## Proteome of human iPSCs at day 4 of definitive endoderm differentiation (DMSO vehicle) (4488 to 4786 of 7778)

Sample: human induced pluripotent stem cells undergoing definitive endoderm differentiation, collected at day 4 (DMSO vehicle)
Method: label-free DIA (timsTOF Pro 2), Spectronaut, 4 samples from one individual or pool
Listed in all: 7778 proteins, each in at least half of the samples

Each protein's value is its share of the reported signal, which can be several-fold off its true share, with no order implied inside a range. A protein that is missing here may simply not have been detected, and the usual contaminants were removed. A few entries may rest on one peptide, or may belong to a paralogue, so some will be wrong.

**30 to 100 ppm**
Beta-1,3-galactosyltransferase 6 (B3GALT6); E3 ubiquitin-protein ligase CBL-B (CBLB); Chitinase domain-containing protein 1 (CHID1); CAP-Gly domain-containing linker protein 1 (CLIP1); Calponin-1 (CNN1); COP9 signalosome complex subunit 8 (COPS8); Casein kinase I isoform gamma-3 (CSNK1G3); Probable ATP-dependent RNA helicase DDX59 (DDX59); Dysbindin (DTNBP1); Ephrin type-A receptor 4 (EPHA4); Protein FAM118B (FAM118B); Fibrosin-1-like protein (FBRSL1); Fibroblast growth factor-binding protein 1 (FGFBP1); Four and a half LIM domains protein 2 (FHL2); Hepatocyte nuclear factor 3-beta (FOXA2); HAUS augmin-like complex subunit 8 (HAUS8).
Protein Jade-1 (JADE1); BTB/POZ domain-containing protein KCTD21 (KCTD21); Uncharacterized protein KIAA2013 (KIAA2013); Maternal embryonic leucine zipper kinase (MELK); Myeloid differentiation primary response protein MyD88 (MYD88); Phospholipid transfer protein (PLTP); Protein PML (PML); Protein kinase C alpha type (PRKCA); Protein PRRC2B (PRRC2B); Helicase ARIP4 (RAD54L2); Receptor expression-enhancing protein 5 (REEP5); Secretory carrier-associated membrane protein 1 (SCAMP1); Scavenger receptor class B member 1 (SCARB1); SHC SH2 domain-binding protein 1 (SHCBP1); Sorting nexin-24 (SNX24); SURP and G-patch domain-containing protein 2 (SUGP2).
Poly [ADP-ribose] polymerase tankyrase-2 (TNKS2); tRNA (adenine(58)-N(1))-methyltransferase catalytic subunit TRMT61A (TRMT61A); U5 small nuclear ribonucleoprotein TSSC4 (TSSC4); TELO2-interacting protein 2 (TTI2); Guanine nucleotide exchange factor VAV2 (VAV2); Protein YIPF4 (YIPF4); 3'-5' RNA helicase YTHDC2 (YTHDC2).

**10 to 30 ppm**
Mth938 domain-containing protein (AAMDC); Iron-sulfur clusters transporter ABCB7, mitochondrial (ABCB7); Mitochondrial potassium channel ATP-binding subunit (ABCB8); Multidrug resistance-associated protein 1 (ABCC1); Acyl-coenzyme A thioesterase 8 (ACOT8); Acetyl-coenzyme A synthetase, cytoplasmic (ACSS2); Alpha-actinin-2 (ACTN2); A-kinase anchor protein 8-like (AKAP8L); Ankyrin repeat domain-containing protein 40 (ANKRD40); Rho GTPase-activating protein 17 (ARHGAP17); Rho GTPase-activating protein 19 (ARHGAP19); E3 ubiquitin-protein ligase ARIH2 (ARIH2); Armadillo repeat-containing protein 8 (ARMC8); LisH domain-containing protein ARMC9 (ARMC9); Armadillo repeat-containing X-linked protein 1 (ARMCX1).
Splicing regulator ARVCF (ARVCF); Autophagy protein 5 (ATG5); Atrophin-1 (ATN1); Bcl2-associated agonist of cell death (BAD); Breast cancer anti-estrogen resistance protein 1 (BCAR1); B-cell CLL/lymphoma 9 protein (BCL9); B-cell CLL/lymphoma 9-like protein (BCL9L); Baculoviral IAP repeat-containing protein 2 (BIRC2); RecQ-like DNA helicase BLM (BLM); Bone morphogenetic protein 2 (BMP2); UPF0669 protein C6orf120 (C6orf120); E3 ubiquitin-protein ligase Hakai (CBLL1); Coiled-coil and C2 domain-containing protein 1B (CC2D1B); Coiled-coil domain-containing protein 50 (CCDC50); Mitochondrial potassium channel (CCDC51).
Coiled-coil domain-containing protein 86 (CCDC86); Girdin (CCDC88A); CDC42 small effector protein 2 (CDC42SE2); Mitochondrial tRNA methylthiotransferase CDK5RAP1 (CDK5RAP1); Cyclin-dependent kinase inhibitor 1C (CDKN1C); Ceramide synthase 5 (CERS5); Centrin-2 (CETN2); Choline kinase alpha (CHKA); CDGSH iron-sulfur domain-containing protein 1 (CISD1); Connector enhancer of kinase suppressor of ras 2 (CNKSR2); COMM domain-containing protein 1 (COMMD1); Atypical kinase COQ8B, mitochondrial (COQ8B); Cysteine-rich PDZ-binding protein (CRIPT); Lysosomal protective protein (CTSA); Protein CUSTOS (CUSTOS).
Homeobox protein cut-like 1 (CUX1); Death-associated protein kinase 1 (DAPK1); Acyl-CoA-binding protein (DBI); Lariat debranching enzyme (DBR1); DDB1- and CUL4-associated factor 5 (DCAF5); dCTP pyrophosphatase 1 (DCTPP1); DET1- and DDB1-associated protein 1 (DDA1); Peroxisomal 2,4-dienoyl-CoA reductase [(3E)-enoyl-CoA-producing] (DECR2); DENN domain-containing protein 10 (DENND10); 2-oxoadipate dehydrogenase complex component E1 (DHTKD1); Endoribonuclease Dicer (DICER1); Thyroxine 5-deiodinase (DIO3); Disco-interacting protein 2 homolog C (DIP2C); DIS3-like exonuclease 2 (DIS3L2); DnaJ homolog subfamily C member 2 (DNAJC2).
DnaJ homolog subfamily C member 3 (DNAJC3); Dedicator of cytokinesis protein 5 (DOCK5); Dual specificity tyrosine-phosphorylation-regulated kinase 1A (DYRK1A); Enoyl-CoA delta isomerase 2 (ECI2); Histone acetyltransferase p300 (EP300); Ephrin type-A receptor 1 (EPHA1); GTPase Era, mitochondrial (ERAL1); Exocyst complex component 6 (EXOC6); Histone-lysine N-methyltransferase EZH2 (EZH2); Fas apoptotic inhibitory molecule 1 (FAIM); Serine protease FAM111B (FAM111B); Protein FAM162A (FAM162A); Protein FAM171A2 (FAM171A2); Protein FAM234A (FAM234A); Protein FAM241B (FAM241B).
F-box/LRR-repeat protein 6 (FBXL6); Fibroblast growth factor receptor 2 (FGFR2); FHF complex subunit HOOK-interacting protein 1B (FHIP1B); Formin-binding protein 1 (FNBP1); GA-binding protein alpha chain (GABPA); GA-binding protein subunit beta-1 (GABPB1); Gamma-aminobutyric acid receptor subunit alpha-3 (GABRA3); Transcriptional repressor p66-beta (GATAD2B); Glutamyl-tRNA(Gln) amidotransferase subunit B, mitochondrial (GATB); G kinase-anchoring protein 1 (GKAP1); mRNA export factor GLE1 (GLE1); Zinc finger protein GLI2 (GLI2); Dihydroxyacetone phosphate acyltransferase (GNPAT); GPALPP motifs-containing protein 1 (GPALPP1); Metabotropic glutamate receptor 1 (GRM1).
Genetic suppressor element 1 (GSE1); Glutathione S-transferase A4 (GSTA4); Glutathione S-transferase Mu 1 (GSTM1); HAUS augmin-like complex subunit 4 (HAUS4); E3 ubiquitin-protein ligase HECTD3 (HECTD3); HIRA-interacting protein 3 (HIRIP3); Putative heat shock protein HSP 90-beta 4 (HSP90AB4P); Heat shock 70 kDa protein 12A (HSPA12A); Huntingtin (HTT); Hyccin (HYCC1); Immediate early response 3-interacting protein 1 (IER3IP1); Intraflagellar transport protein 56 (IFT56); Insulin-like growth factor 1 receptor (IGF1R); Ras GTPase-activating-like protein IQGAP2 (IQGAP2); Iron-responsive element-binding protein 2 (IREB2).
Interferon regulatory factor 2-binding protein 1 (IRF2BP1); Histone acetyltransferase KAT8 (KAT8); Kelch repeat and BTB domain-containing protein 2 (KBTBD2); Lysine-specific demethylase 5A (KDM5A); Kelch domain-containing protein 4 (KLHDC4); Kelch-like protein 14 (KLHL14); KRR1 small subunit processome component homolog (KRR1); Laminin subunit alpha-5 (LAMA5); Protein LDOC1 (LDOC1); Galectin-related protein (LGALSL); LIM/homeobox protein Lhx5 (LHX5); LIM and senescent cell antigen-like-containing domain protein 1 (LIMS1); Protein lin-7 homolog A (LIN7A); LLGL scribble cell polarity complex component 2 (LLGL2); Complex III assembly factor LYRM7 (LYRM7).
Macoilin (MACO1); MAD2L1-binding protein (MAD2L1BP); Mitotic spindle assembly checkpoint protein MAD2B (MAD2L2); Mannosyl-oligosaccharide 1,2-alpha-mannosidase IB (MAN1A2); Colorectal mutant cancer protein (MCC); MTOR-associated protein MEAK7 (MEAK7); LRP chaperone MESD (MESD); RNA N(6)-adenosine-methyltransferase METTL16 (METTL16); Ubiquitin carboxyl-terminal hydrolase MINDY-2 (MINDY2); Multiple myeloma tumor-associated protein 2 (MMTAG2); Adenylyltransferase and sulfurtransferase MOCS3 (MOCS3); Protein MON2 homolog (MON2); Large ribosomal subunit protein bL19m (MRPL19); Large ribosomal subunit protein bL34m (MRPL34); Large ribosomal subunit protein mL44 (MRPL44).
Small ribosomal subunit protein uS17m (MRPS17); Mitochondrial fission regulator 1 (MTFR1); Nuclear prelamin A recognition factor (NARF); NBAS subunit of NRZ tethering complex (NBAS); NCK-interacting protein with SH3 domain (NCKIPSD); Complex I intermediate-associated protein 30, mitochondrial (NDUFAF1); Nuclear transcription factor Y subunit beta (NFYB); Neugrin (NGRN); Nucleolar MIF4G domain-containing protein 1 (NOM1); NOP protein chaperone 1 (NOPCHAP1); Nuclear receptor 2C2-associated protein (NR2C2AP); Cytosolic 5'-nucleotidase 3A (NT5C3A); Nucleobindin-2 (NUCB2); Nuclear ubiquitous casein and cyclin-dependent kinase substrate 1 (NUCKS1); Nuclear pore glycoprotein p62 (NUP62).
ORM1-like protein 1 (ORMDL1); Protein OS-9 (OS9); OTU domain-containing protein 7B (OTUD7B); Mitochondrial inner membrane protein OXA1L (OXA1L); Prolyl 4-hydroxylase subunit alpha-2 (P4HA2); Peptidyl-glycine alpha-amidating monooxygenase (PAM); Mitochondrial import inner membrane translocase subunit TIM16 (PAM16); Pantothenate kinase 2, mitochondrial (PANK2); PDZ domain-containing protein 11 (PDZD11); Peroxisomal targeting signal 1 receptor (PEX5); Phosphatase and actin regulator 2 (PHACTR2); PHD finger protein 14 (PHF14); GPI-anchor transamidase component PIGU (PIGU); Phosphatidylinositol 3-kinase regulatory subunit alpha (PIK3R1); Protein PIMREG (PIMREG).
PIN2/TERF1-interacting telomerase inhibitor 1 (PINX1); Cytoplasmic phosphatidylinositol transfer protein 1 (PITPNC1); Pleckstrin homology domain-containing family A member 1 (PLEKHA1); Phospholipid phosphatase 2 (PLPP2); DNA-directed RNA polymerase III subunit RPC2 (POLR3B); Peripherin (PRPH); Protein PRR14L (PRR14L); Tyrosine-protein phosphatase non-receptor type 6 (PTPN6); Tyrosine-protein phosphatase non-receptor type 9 (PTPN9); Securin (PTTG1); Transcriptional activator protein Pur-alpha (PURA); Poliovirus receptor (PVR); Ras-related protein Rab-23 (RAB23); Ras-related protein Rab-32 (RAB32); Ras-related protein Rab-3D (RAB3D).
Ras-related protein Rab-43 (RAB43); RAF proto-oncogene serine/threonine-protein kinase (RAF1); Ribosomal biogenesis factor (RBIS); Rabenosyn-5 (RBSN); RCC1-like G exchanging factor-like protein (RCC1L); REST corepressor 3 (RCOR3); Rhomboid domain-containing protein 2 (RHBDD2); Ribosomal oxygenase 1 (RIOX1); Ribosomal oxygenase 2 (RIOX2); Rho-associated protein kinase 1 (ROCK1); Ribonuclease P protein subunit p25 (RPP25); Ribosomal protein S6 kinase alpha-3 (RPS6KA3); Ribosomal RNA-processing protein 7 homolog A (RRP7A); Lysine-specific demethylase 9 (RSBN1); Sphingosine 1-phosphate receptor 3 (S1PR3).
Semaphorin-6A (SEMA6A); Neuronal-specific septin-3 (SEPTIN3); Septin-8 (SEPTIN8); Histone-lysine N-methyltransferase SETD1A (SETD1A); SKA complex subunit 1 (SKA1); ADP/ATP translocase 4 (SLC25A31); Proton-coupled zinc antiporter SLC30A9, mitochondrial (SLC30A9); Kanadaptin (SLC4A1AP); Sphingomyelin phosphodiesterase (SMPD1); Synaptosomal-associated protein 47 (SNAP47); Sorting nexin-15 (SNX15); Spindlin interactor and repressor of chromatin-binding protein (SPINDOC); Spectrin beta chain, non-erythrocytic 2 (SPTBN2); Serum response factor-binding protein 1 (SRFBP1); Stromal interaction molecule 1 (STIM1).
STAGA complex 65 subunit gamma (SUPT7L); Supervillin (SVIL); Deoxyribonuclease TATDN1 (TATDN1); Transcription elongation factor A protein-like 9 (TCEAL9); Transcription factor 20 (TCF20); Transcription factor E2-alpha (TCF3); Trichohyalin (TCHH); Tyrosine-protein kinase Tec (TEC); THAP domain-containing protein 11 (THAP11); Transmembrane emp24 domain-containing protein 3 (TMED3); Transmembrane protein 70, mitochondrial (TMEM70); Thiol S-methyltransferase TMT1A (TMT1A); TNF receptor-associated factor 5 (TRAF5); Translocating chain-associated membrane protein 1 (TRAM1); E3 ubiquitin-protein ligase TRIM11 (TRIM11).
Tripartite motif-containing protein 3 (TRIM3); tRNA 2'-phosphotransferase 1 (TRPT1); Pre-rRNA-processing protein TSR2 homolog (TSR2); Tetratricopeptide repeat protein 1 (TTC1); Tetratricopeptide repeat protein 39B (TTC39B); Tuftelin (TUFT1); Terminal uridylyltransferase 4 (TUT4); Thioredoxin domain-containing protein 15 (TXNDC15); Tyrosine-protein kinase receptor TYRO3 (TYRO3); Ubiquitin-conjugating enzyme E2 B (UBE2B); Upstream-binding protein 1 (UBP1); Ubiquitin domain-containing protein 1 (UBTD1); Spermatogenesis-defective protein 39 homolog (VIPAS39); Vacuolar ATPase assembly protein VMA22 (VMA22); Vacuolar protein sorting-associated protein 37C (VPS37C).
Vacuolar protein sorting-associated protein 54 (VPS54); Vacuolar protein sorting-associated protein 8 homolog (VPS8); WW domain-containing adapter protein with coiled-coil (WAC); WD repeat and FYVE domain-containing protein 3 (WDFY3); Integrator complex assembly factor WDR73 (WDR73); Wolframin (WFS1); ATPase WRNIP1 (WRNIP1); Xylosyltransferase 2 (XYLT2); Protein YIPF5 (YIPF5); Protein YIPF6 (YIPF6); Tyrosine-protein kinase ZAP-70 (ZAP70); Zinc finger and BTB domain-containing protein 17 (ZBTB17); Transcriptional regulator Kaiso (ZBTB33); Zinc finger CCHC domain-containing protein 9 (ZCCHC9); Palmitoyltransferase ZDHHC18 (ZDHHC18).
Zinc finger FYVE domain-containing protein 21 (ZFYVE21); E3 ubiquitin-protein ligase ZNF598 (ZNF598); Zinc finger protein 687 (ZNF687); Zinc finger protein 768 (ZNF768); Zinc finger HIT domain-containing protein 3 (ZNHIT3).